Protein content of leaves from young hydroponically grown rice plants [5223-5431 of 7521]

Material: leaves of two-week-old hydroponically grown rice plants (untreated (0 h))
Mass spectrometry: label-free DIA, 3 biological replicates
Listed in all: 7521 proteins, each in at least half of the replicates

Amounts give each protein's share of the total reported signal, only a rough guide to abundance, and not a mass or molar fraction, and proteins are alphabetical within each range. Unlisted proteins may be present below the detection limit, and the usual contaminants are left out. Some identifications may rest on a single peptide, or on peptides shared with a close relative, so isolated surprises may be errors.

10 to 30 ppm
ABCG35 (ABC transporter G family member 35); B7E560 (cDNA clone:001-024-G08, full insert sequence); BBD1 (Bifunctional nuclease 1); GL1-4 (Very-long-chain aldehyde decarbonylase GL1-4); ICL (Isocitrate lyase); LOC_Os03g14900 (NB-ARC domain containing protein, expressed); LOC_Os03g52239 (Homeodomain protein JUBEL1, putative, expressed); LOC_Os10g01540 (Notchless, putative, expressed); LOC_Os10g11110 (Expressed protein); LOC_Os11g07020 (fructose-bisphosphate aldolase); LOC_Os11g14990 (Expressed protein); LOC_Os11g29014 (Retrotransposon protein, putative, unclassified); LOC_Os12g14780 (Transposon protein, putative, CACTA, En/Spm sub-class); LOC_Os12g42210 (Protease Do-like 5, chloroplast, putative, expressed); MCM2 (DNA replication licensing factor MCM2); MON1 (Vacuolar fusion protein MON1 homolog); MRL7 (Thioredoxin-like fold domain-containing protein MRL7 homolog, chloroplastic); NPR5 (BTB/POZ domain and ankyrin repeat-containing protein NPR5); OJ1123_B01.110 (Os07g0418700 protein); OJ1125_C01.14-1 (Os08g0554000 protein); OJ1217_C01.10 (Proteasome activator subunit 4-like).
OJ1399_H05.29 (SNF2 domain/helicase domain-containing protein-like); OJ1559_F09.109 (Small ribosomal subunit protein uS8c); Os01g0142200 (Os01g0142200 protein); Os01g0160200 (Os01g0160200 protein); Os01g0207200 (Os01g0207200 protein); Os01g0209000 (Mannosyltransferase); Os01g0271200 (glutamate--tRNA ligase); Os01g0534900 (ERD4 protein); Os01g0553400 (Os01g0553400 protein); Os01g0678900 (Os01g0678900 protein); Os01g0729500 (Os01g0729500 protein); Os01g0853800 (C2 domain-containing protein-like); Os01g0860601 (Ferredoxin); Os01g0871500 (Os01g0871500 protein); Os01g0910900 (Os01g0910900 protein); Os01g0936800 (Os01g0936800 protein); Os01g0965400 (UMP kinase); Os02g0117200 (Os02g0117200 protein); Os02g0162200 (Os02g0162200 protein); Os02g0186500 (Os02g0186500 protein); Os02g0204000 (Os02g0204000 protein).
Os02g0313500 (Os02g0313500 protein); Os02g0567100 (Thioredoxin-like 4, chloroplastic); Os02g0608500 (Ankyrin-kinase); Os02g0640300 (Os02g0640300 protein); Os02g0669000 (Os02g0669000 protein); Os02g0670900 (Amino acid transport protein); Os02g0714500 (Trafficking protein particle complex subunit 11); Os02g0726400 (Os02g0726400 protein); Os02g0771700 (Beta-1,3-glucanase); Os02g0789600 (Dem protein); Os02g0814000 (Os02g0814000 protein); Os03g0108600 (DEAD-box ATP-dependent RNA helicase 50); Os03g0119300 (Os03g0119300 protein); Os03g0183800 (Os03g0183800 protein); Os03g0252800 (Long chain base biosynthesis protein 1a); Os03g0288600 (Os03g0288600 protein); Os03g0295400 (DNA-directed RNA polymerases I and III subunit RPAC1); Os03g0356652 (Os03g0356652 protein); Os03g0390700 (Os03g0390700 protein); Os03g0645100 (Pyruvate dehydrogenase E1 component subunit beta-4, chloroplastic); Os03g0691800 (HIPL1 protein).
Os03g0737200 (Os03g0737200 protein); Os03g0808300 (Os03g0808300 protein); Os03g0851000 (Nascent polypeptide-associated complex subunit beta); Os04g0151900 (cysteine dioxygenase); Os04g0403901 (OSJNBb0118P14.9 protein); Os04g0440000 (Os04g0440000 protein); Os04g0533900 (Os04g0533900 protein); Os04g0570800 (Methyltransferase); Os04g0641400 (Os04g0641400 protein); Os04g0677700 (Katanin p80 WD40 repeat-containing subunit B1 homolog); Os04g0685600 (Exocyst subunit Exo70 family protein); Os05g0151300 (REF/SRPP-like protein Os05g0151300/LOC_Os05g05940); Os05g0159000 (HECT-type E3 ubiquitin transferase); Os05g0160100 (Os05g0160100 protein); Os05g0182201 (Hypoxanthine phosphoribosyltransferase); Os05g0242133 (Os05g0242133 protein); Os05g0255600 (ATP-binding protein); Os05g0270200 (Os05g0270200 protein); Os05g0373300 (Os05g0373300 protein); Os05g0391500 (Os05g0391500 protein); Os05g0404400 (Os05g0404400 protein).
Os05g0456925 (Os05g0456925 protein); Os05g0478200 (Os05g0478200 protein); Os05g0490200 (Os05g0490200 protein); Os05g0513300 (Os05g0513300 protein); Os05g0524300 (Os05g0524300 protein); Os05g0554100 (50S ribosomal protein L12); Os05g0587200 (Os05g0587200 protein); Os06g0101300 (RING-type E3 ubiquitin transferase); Os06g0105900 (Os06g0105900 protein); Os06g0134050 (2'-phosphotransferase); Os06g0158000 (Acyl-CoA synthetase); Os06g0367100 (1,4-alpha-glucan branching enzyme); Os06g0528700 (Flavin-containing monooxygenase); Os06g0608500 (Os06g0608500 protein); Os06g0664300 (Os06g0664300 protein); Os06g0677500 (Geranylgeranyl transferase type-2 subunit alpha); Os07g0103200 (DDRGK domain-containing protein 1); Os07g0138100 (Os07g0138100 protein); Os07g0232200 (Flavohemoprotein b5/b5R-like); Os07g0542400 (Os07g0542400 protein); Os07g0613300 (Exportin-T).
Os07g0618600 (Os07g0618600 protein); Os08g0139700 (Os08g0139700 protein); Os08g0143400 (Lysine-specific histone demethylase 1 homolog 2); Os08g0513300 (Os08g0513300 protein); Os09g0103600 (Pre-mRNA-splicing factor 38); Os09g0345700 (Probable NADH kinase); Os09g0482680 (Os09g0482680 protein); Os09g0491852 (Os09g0491852 protein); Os09g0514900 (Os09g0514900 protein); Os10g0346200 (Os10g0346200 protein); Os10g0512700 (Os10g0512700 protein); Os10g0527800 (Glutathione S-transferase); Os10g0528300 (glutathione transferase); Os10g0577000 (Os10g0577000 protein); Os11g0241700 (Os11g0241700 protein); Os12g0156400 (Os12g0156400 protein); Os12g0170100 (Os12g0170100 protein); Os12g0285100 (Os12g0285100 protein); Os12g0465700 (Os12g0465700 protein); Os12g0507500 (Os12g0507500 protein); Os12g0557400 (Os12g0557400 protein).
OsCLC-1 (Chloride channel protein); OSJNBa0010D22.27 (DNA helicase); OSJNBa0027H06.1 (OSJNBa0027H06.1 protein); OSJNBa0030I14.6 (Adhesion regulating molecule family); OSJNBa0091P11.7 (Endonuclease); OSJNBb0042G06.4 (Pattern formation protein GNOM); OSJNBb0070O09.18 (Os03g0683800 protein); OSJNBb0081B07.10 (Os03g0823700 protein); OsJ_00683 (DUF8003 domain-containing protein); OsJ_01028 (K Homology domain-containing protein); OsJ_01220 (glutaredoxin-dependent peroxiredoxin); OsJ_01389 (MDR-like ABC transporter); OsJ_02876 (NAB domain-containing protein); OsJ_03182 (Transcription factor); OsJ_05021 (Protein transport protein sec16); OsJ_05300 (Uncharacterized protein); OsJ_05800 (Nuclear pore complex protein NUP205); OsJ_05839 (RRM domain-containing protein); OsJ_06342 (mRNA decay factor PAT1 domain-containing protein); OsJ_06961 (WD40 repeat protein); OsJ_07570 (Long-chain-alcohol oxidase).
OsJ_09878 (PAP/OAS1 substrate-binding-related domain-containing protein); OsJ_10090 (Uncharacterized protein); OsJ_11539 (GDSL-like lipase/acylhydrolase); OsJ_12660 (Translation elongation factor IF5A C-terminal domain-containing protein); OsJ_14503 (Uncharacterized protein); OsJ_15419 (C2 domain-containing protein); OsJ_16398 (OSJNBa0070O11.2 protein); OsJ_16521 (Peptidyl-prolyl cis-trans isomerase); OsJ_16802 (phosphoribosylformylglycinamidine synthase); OsJ_17595 (EF-hand domain-containing protein); OsJ_19772 (Uncharacterized protein); OsJ_21853 (Glycosyltransferase); OsJ_21920 (Uncharacterized protein); OsJ_22272 (Xaa-Pro aminopeptidase 2); OsJ_22734 (1,3-beta-glucan synthase); OsJ_23751 (alanine--tRNA ligase); OsJ_24387 (RNA helicase); OsJ_24586 (Uncharacterized protein); OsJ_24907 (RRM domain-containing protein); OsJ_25176 (CG-1 domain-containing protein); OsJ_25387 (BLE2 protein).
OsJ_27497 (Splicing factor subunit); OsJ_27983 (J domain-containing protein); OsJ_29309 (Haloacid dehalogenase-like hydrolase domain-containing protein Sgpp); OsJ_30018 (Uncharacterized protein); OsJ_30024 (HotDog ACOT-type domain-containing protein); OsJ_30105 (Uncharacterized protein); OsJ_30349 (Palmitoyltransferase DHHC domain-containing protein); OsJ_31091 (Mevalonate kinase); OsJ_32042 (AB hydrolase-1 domain-containing protein); OsJ_32174 (Protein kinase domain-containing protein); OsJ_32235 (Glutathione S-transferase); OsJ_32539 (NADH dehydrogenase [ubiquinone] 1 alpha subcomplex assembly factor 3); OsJ_32728 (EGF-like calcium-binding domain-containing protein); OsJ_33116 (Uncharacterized protein); OsJ_33706 (Uncharacterized protein); OsJ_34399 (Large ribosomal subunit protein uL4m); OsJ_36504 (DNA-directed RNA polymerase subunit); OsJ_36535 (BAT2 N-terminal domain-containing protein); OsJ_36925 (Mur ligase central domain-containing protein); P0001H02.23 (Lipoxygenase-like); P0007F06.31-1 (Vacuolar protein sorting factor 4B-like).
P0417G12.12 (Uncharacterized protein); P0452F10.30-1 (Eukaryotic translation initiation factor 3 subunit L); P0466H10.40-1 (Cysteine-rich transmembrane CYSTM domain-containing protein); P0478H03.39 (SLL2-S9-protein-like); P0498E12.103 (NAC2 protein-like); P0565A07.136 (Ethylene-responsive small GTP-binding protein); P0683F12.14 (Leucoanthocyanidin dioxygenase); P0684C02.6-2 (Os01g0793500 protein); PAO3 (Polyamine oxidase 3); PPT2 (Phosphoenolpyruvate/phosphate translocator 2, chloroplastic); Q84PD1 (Serine/thronine protein kinase-like protein); RGG2 (Guanine nucleotide-binding protein subunit gamma 2); rps14 (Small ribosomal subunit protein uS14c); SCAMP5 (Secretory carrier-associated membrane protein 5); SKP20 (SKP1-like protein 20); SWEET1A (Bidirectional sugar transporter SWEET1a); TOR (Serine/threonine-protein kinase TOR); UEL-2 (Probable UDP-arabinose 4-epimerase 2); VATP-P1 (V-type proton ATPase 16 kDa proteolipid subunit); WDR12 (Ribosome biogenesis protein WDR12 homolog).